# Bos taurus LOC785216 (Glutathione-dependent dehydroascorbate reductase)

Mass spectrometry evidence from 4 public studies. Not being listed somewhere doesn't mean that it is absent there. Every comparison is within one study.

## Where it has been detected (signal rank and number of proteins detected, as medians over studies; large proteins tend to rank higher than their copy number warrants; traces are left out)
- rumen epithelium	rank 390 of 3000 (1 study)
- kidney	rank 520 of 5200 (1 study)
- submandibular gland	rank 420 of 3100 (1 study)
- arcuate nucleus	rank 1400 of 4300 (1 study)